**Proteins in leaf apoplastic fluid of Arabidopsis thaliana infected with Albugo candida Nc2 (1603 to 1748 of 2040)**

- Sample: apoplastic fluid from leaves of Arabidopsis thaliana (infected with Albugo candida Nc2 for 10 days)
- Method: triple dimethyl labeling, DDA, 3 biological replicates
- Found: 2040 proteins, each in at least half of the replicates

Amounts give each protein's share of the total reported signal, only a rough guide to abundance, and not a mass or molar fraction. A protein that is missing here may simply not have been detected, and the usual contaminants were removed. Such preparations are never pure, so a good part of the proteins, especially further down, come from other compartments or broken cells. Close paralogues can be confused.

symbol,protein name,organism,abundance (ppm),usual location
TIP2-1,Aquaporin TIP2-1,Arabidopsis thaliana,5.9,vacuole
T11I11.170,At4g34930,Arabidopsis thaliana,5.9,
CLH1,Chlorophyllase-1,Arabidopsis thaliana,5.9,cytoplasm and cytosol
GSTF3,Glutathione S-transferase F3,Arabidopsis thaliana,5.9,cytoplasm and cytosol
At4g38350,Patched family protein,Arabidopsis thaliana,5.8,
CCI42960.1,unnamed protein product,Albugo candida,5.8,
At4g29240,Extensin-like protein,Arabidopsis thaliana,5.8,
At2g25830,Probable transcriptional regulatory protein At2g25830,Arabidopsis thaliana,5.8,
DPE1,"4-alpha-glucanotransferase DPE1, chloroplastic/amyloplastic",Arabidopsis thaliana,5.8,plastid and chloroplast
PAPP5,Serine/threonine-protein phosphatase 5,Arabidopsis thaliana,5.7,endoplasmic reticulum and nucleus
CCI11131.1,unnamed protein product,Albugo candida,5.7,
RPL24,Large ribosomal subunit protein uL24c,Arabidopsis thaliana,5.7,plastid and chloroplast
PER63,Peroxidase 63,Arabidopsis thaliana,5.7,secreted
At3g17640,Leucine-rich repeat (LRR) family protein,Arabidopsis thaliana,5.7,
CP31B,"RNA-binding protein CP31B, chloroplastic",Arabidopsis thaliana,5.7,plastid and chloroplast
RBP45C,Polyadenylate-binding protein RBP45C,Arabidopsis thaliana,5.7,nucleus
dl4665w,L-lactate dehydrogenase,Arabidopsis thaliana,5.6,
XYLA,Xylose isomerase,Arabidopsis thaliana,5.6,
NQR,NADPH:quinone oxidoreductase,Arabidopsis thaliana,5.6,cell membrane
RGP5,Probable UDP-arabinopyranose mutase 5,Arabidopsis thaliana,5.6,cytoplasm and cytosol
CDC48A/CDC48E/CDC48D,Cell division control protein 48 homolog A,Arabidopsis thaliana,5.6,nucleus and cytoplasm
PDF1B,"Peptide deformylase 1B, chloroplastic/mitochondrial",Arabidopsis thaliana,5.5,plastid and chloroplast
RACK1A,Small ribosomal subunit protein RACK1z,Arabidopsis thaliana,5.5,cytoplasm and nucleus
CCI41421.1,unnamed protein product,Albugo candida,5.5,
IPS1,Inositol-3-phosphate synthase isozyme 1,Arabidopsis thaliana,5.5,cytoplasm and cytosol
ALDH10A9,"Aminoaldehyde dehydrogenase ALDH10A9, peroxisomal",Arabidopsis thaliana,5.5,peroxisome
GGR,"Heterodimeric geranylgeranyl pyrophosphate synthase small subunit, chloroplastic",Arabidopsis thaliana,5.5,plastid and chloroplast
At1g12570,At1g12570,Arabidopsis thaliana,5.5,
UROS,"Uroporphyrinogen-III synthase, chloroplastic",Arabidopsis thaliana,5.4,plastid and chloroplast
CCI40282.1,unnamed protein product,Albugo candida,5.4,
HACL,2-hydroxyacyl-CoA lyase,Arabidopsis thaliana,5.4,
At3g15020,"Malate dehydrogenase 2, mitochondrial",Arabidopsis thaliana,5.4,mitochondrion
CHS,Chalcone synthase,Arabidopsis thaliana,5.4,
At4g22670,FAM10 family protein At4g22670,Arabidopsis thaliana,5.4,
At2g37020,Translin family protein,Arabidopsis thaliana,5.3,
RPL19A/RPL19C,Large ribosomal subunit protein eL19x,Arabidopsis thaliana,5.3,
MPPbeta,"Probable mitochondrial-processing peptidase subunit beta, mitochondrial",Arabidopsis thaliana,5.3,mitochondrion
UFD1,,Arabidopsis thaliana,5.3,
ADK2,Adenosine kinase 2,Arabidopsis thaliana,5.3,cytoplasm
RPS21B,Small ribosomal subunit protein eS21z,Arabidopsis thaliana,5.3,
At5g66550,Maf-like protein,Arabidopsis thaliana,5.3,
At5g39080,Acyltransferase-like protein,Arabidopsis thaliana,5.3,
At5g02050,At5g02050,Arabidopsis thaliana,5.2,
At3g02880,Probable inactive receptor kinase At3g02880,Arabidopsis thaliana,5.2,membrane
RLPH2,Tyrosine-protein phosphatase RLPH2,Arabidopsis thaliana,5.2,cytoplasm and cytosol
GULLO3,L-gulonolactone oxidase 3,Arabidopsis thaliana,5.2,vacuole
TTM3,Triphosphate tunnel metalloenzyme 3,Arabidopsis thaliana,5.2,nucleus
At3g55410,"2-oxoglutarate dehydrogenase, E1 component",Arabidopsis thaliana,5.2,
LLR3,At3g05990,Arabidopsis thaliana,5.2,
PME8,Probable pectinesterase 8,Arabidopsis thaliana,5.2,secreted and cell wall
PSP,"Phosphoserine phosphatase, chloroplastic",Arabidopsis thaliana,5.2,plastid and chloroplast
At2g30200,[Acyl-carrier-protein] S-malonyltransferase,Arabidopsis thaliana,5.1,
RPS19C,Small ribosomal subunit protein eS19x,Arabidopsis thaliana,5.1,
APF2,Aspartyl protease family protein 2,Arabidopsis thaliana,5.1,
PCR1,Protein PLANT CADMIUM RESISTANCE 1,Arabidopsis thaliana,5.1,cell membrane
CHY1,3-hydroxyisobutyryl-CoA hydrolase 1,Arabidopsis thaliana,5.1,peroxisome
SCPL13,Serine carboxypeptidase-like 13,Arabidopsis thaliana,5.1,secreted
At3g13930,"Dihydrolipoyllysine-residue acetyltransferase component 2 of pyruvate dehydrogenase complex, mitochondrial",Arabidopsis thaliana,5.1,mitochondrion
At4g29120,"Probable 3-hydroxyisobutyrate dehydrogenase-like 1, mitochondrial",Arabidopsis thaliana,5.1,mitochondrion
XTH25,Probable xyloglucan endotransglucosylase/hydrolase protein 25,Arabidopsis thaliana,5.1,secreted and cell wall
UGT75D1,UDP-glycosyltransferase 75D1,Arabidopsis thaliana,5.1,
At1g04040,At1g04040/F21M11_2,Arabidopsis thaliana,5.1,
CCI41052.1,unnamed protein product,Albugo candida,5,
psaB,Photosystem I P700 chlorophyll a apoprotein A2,Arabidopsis thaliana,5,plastid and chloroplast
TWN2,"Valine--tRNA ligase, mitochondrial 1",Arabidopsis thaliana,5,mitochondrion and cytoplasm
LECRK82,L-type lectin-domain containing receptor kinase VIII.2,Arabidopsis thaliana,5,cell membrane
HSK,Homoserine kinase,Arabidopsis thaliana,4.9,plastid and chloroplast
MYH19.180,At5g40020,Arabidopsis thaliana,4.9,
F13M23.290,Acid phosphatase-like protein,Arabidopsis thaliana,4.9,
PDIL1-6,Protein disulfide isomerase-like 1-6,Arabidopsis thaliana,4.9,endoplasmic reticulum
At1g29880,"Glycine--tRNA ligase, mitochondrial 1",Arabidopsis thaliana,4.9,mitochondrion and cytoplasm
RPL28A/RPL28C,Large ribosomal subunit protein eL28z,Arabidopsis thaliana,4.9,cytoplasm and nucleus
CCI11107.1,unnamed protein product,Albugo candida,4.9,
At3g62120,"Proline--tRNA ligase, cytoplasmic",Arabidopsis thaliana,4.9,cytoplasm and cytosol
CCI47925.1,unnamed protein product,Albugo candida,4.9,
HOZ,"Non-canonical heme oxygenase HOZ, chloroplastic",Arabidopsis thaliana,4.9,plastid and chloroplast
RPL10AA,Large ribosomal subunit protein uL1z,Arabidopsis thaliana,4.8,
TPR4/TPR1,Topless-related protein 4,Arabidopsis thaliana,4.8,nucleus
CCI39862.1,unnamed protein product,Albugo candida,4.8,
At5g26330,At5g26330,Arabidopsis thaliana,4.8,
MAPDA,N6-mAMP deaminase,Arabidopsis thaliana,4.8,cytoplasm and cytosol
RPS17C/RPS17B/RPS17D/…,Small ribosomal subunit protein eS17x,Arabidopsis thaliana,4.7,
At5g47330,Alpha/beta-Hydrolases superfamily protein,Arabidopsis thaliana,4.7,
At4g34150,At4g34150,Arabidopsis thaliana,4.7,
At1g18980,Germin-like protein subfamily T member 2,Arabidopsis thaliana,4.7,secreted and extracellular space
DJ1E,DJ-1 protein homolog E,Arabidopsis thaliana,4.7,
PAT1,"Anthranilate phosphoribosyltransferase, chloroplastic",Arabidopsis thaliana,4.7,plastid and chloroplast
At2g39300,CAP-gly domain linker,Arabidopsis thaliana,4.6,
SD16,Receptor-like serine/threonine-protein kinase SD1-6,Arabidopsis thaliana,4.6,cell membrane
At1g11820,"Glucan endo-1,3-beta-glucosidase 1",Arabidopsis thaliana,4.6,cell membrane
F24M12.40,soluble epoxide hydrolase,Arabidopsis thaliana,4.6,
TOC159,"Translocase of chloroplast 159, chloroplastic",Arabidopsis thaliana,4.6,plastid and chloroplast
AlNc14C49G3880,40S riboso,Albugo candida,4.6,
OEP6,At3g63160,Arabidopsis thaliana,4.6,
At5g37475,Eukaryotic translation initiation factor 3 subunit J,Arabidopsis thaliana,4.5,
SCPL9,Serine carboxypeptidase-like 9,Arabidopsis thaliana,4.5,secreted
FKBP12,Peptidyl-prolyl cis-trans isomerase FKBP12,Arabidopsis thaliana,4.5,cytoplasm
EMB3004,"Bifunctional 3-dehydroquinate dehydratase/shikimate dehydrogenase, chloroplastic",Arabidopsis thaliana,4.5,plastid and chloroplast
At1g27530,Ubiquitin-fold modifier-conjugating enzyme 1,Arabidopsis thaliana,4.4,
AAE13,Malonate--CoA ligase,Arabidopsis thaliana,4.4,cytoplasm and nucleus
GDI2,Guanosine nucleotide diphosphate dissociation inhibitor 2,Arabidopsis thaliana,4.4,
At1g70820,"phosphoglucomutase (alpha-D-glucose-1,6-bisphosphate-dependent)",Arabidopsis thaliana,4.4,
TPR2,Topless-related protein 2,Arabidopsis thaliana,4.4,nucleus
GRXC1,Glutaredoxin-C1,Arabidopsis thaliana,4.4,cytoplasm
RPS15A,Small ribosomal subunit protein uS19u,Arabidopsis thaliana,4.4,cytoplasm
TIG,"Trigger factor-like protein TIG, Chloroplastic",Arabidopsis thaliana,4.4,plastid and chloroplast
OVA3,"Glutamate--tRNA ligase, chloroplastic/mitochondrial",Arabidopsis thaliana,4.4,plastid and chloroplast
SAM1,S-adenosylmethionine synthase 1,Arabidopsis thaliana,4.4,cytoplasm
OVA4,"Tryptophan--tRNA ligase, chloroplastic/mitochondrial",Arabidopsis thaliana,4.4,plastid and chloroplast
RPN8A/RPN8B,26S proteasome non-ATPase regulatory subunit 7 homolog A,Arabidopsis thaliana,4.3,
At1g28660,GDSL esterase/lipase At1g28660,Arabidopsis thaliana,4.3,secreted
TAT,Tyrosine aminotransferase,Arabidopsis thaliana,4.3,
RPN3A,26S proteasome non-ATPase regulatory subunit 3 homolog A,Arabidopsis thaliana,4.3,
RPN9A,26S proteasome non-ATPase regulatory subunit 13 homolog A,Arabidopsis thaliana,4.3,
At4g33640,Costars family protein At4g33640,Arabidopsis thaliana,4.2,
RPN7,26S proteasome non-ATPase regulatory subunit 6 homolog,Arabidopsis thaliana,4.2,
At5g01750,Protein LURP-one-related 15,Arabidopsis thaliana,4.2,
MJG14.7,At5g37070,Arabidopsis thaliana,4.1,
LHCB4.2,"Chlorophyll a-b binding protein CP29.2, chloroplastic",Arabidopsis thaliana,4.1,plastid and chloroplast
MTHFR2,Methylenetetrahydrofolate reductase (NADH) 2,Arabidopsis thaliana,4.1,
At1g52670,Is a member of the PF,Arabidopsis thaliana,4.1,
RPS24A,Small ribosomal subunit protein eS24z,Arabidopsis thaliana,4.1,
AIG2LC,AIG2-like protein C,Arabidopsis thaliana,4,
LHCA4,"Chlorophyll a-b binding protein 4, chloroplastic",Arabidopsis thaliana,4,plastid and chloroplast
EXPA6,Expansin-A6,Arabidopsis thaliana,4,secreted and cell wall
At3g04600,"Tryptophan--tRNA ligase, cytoplasmic",Arabidopsis thaliana,4,cytoplasm and cytosol
LHCB4.1,"Chlorophyll a-b binding protein CP29.1, chloroplastic",Arabidopsis thaliana,4,plastid and chloroplast
GATB,"Glutamyl-tRNA(Gln) amidotransferase subunit B, chloroplastic/mitochondrial",Arabidopsis thaliana,4,mitochondrion and plastid
RPS3C,Small ribosomal subunit protein uS3x,Arabidopsis thaliana,4,
emb2734,ARM repeat superfamily protein,Arabidopsis thaliana,4,
At3g03980,"NADPH-dependent aldehyde reductase-like protein, chloroplastic",Arabidopsis thaliana,3.9,plastid and chloroplast
UGT88A1,UDP-glycosyltransferase 88A1,Arabidopsis thaliana,3.9,
At5g58200,Calcineurin-like metallo-phosphoesterase superfamily protein,Arabidopsis thaliana,3.9,
TPT,"Triose phosphate/phosphate translocator TPT, chloroplastic",Arabidopsis thaliana,3.9,plastid and chloroplast
T8B10_110,At3g60450,Arabidopsis thaliana,3.9,
At5g11330,At5g11330,Arabidopsis thaliana,3.9,
SOT16,Cytosolic sulfotransferase 16,Arabidopsis thaliana,3.9,cytoplasm
At5g17000,2-alkenal reductase [NAD(P)(+)],Arabidopsis thaliana,3.8,
ARD4,Acireductone dioxygenase 4,Arabidopsis thaliana,3.8,cytoplasm and nucleus
CCI41723.1,unnamed protein product,Albugo candida,3.8,
VSR4,Vacuolar-sorting receptor 4,Arabidopsis thaliana,3.8,membrane and Golgi
At5g16590,Probable inactive receptor kinase At5g16590,Arabidopsis thaliana,3.8,cell membrane
EMB2768,"Tyrosine--tRNA ligase, chloroplastic/mitochondrial",Arabidopsis thaliana,3.8,plastid and chloroplast
IMPA2,Importin subunit alpha-2,Arabidopsis thaliana,3.8,nucleus
LPR2,Multicopper oxidase LPR2,Arabidopsis thaliana,3.7,endoplasmic reticulum
At3g45310,Thiol protease aleurain-like,Arabidopsis thaliana,3.7,vacuole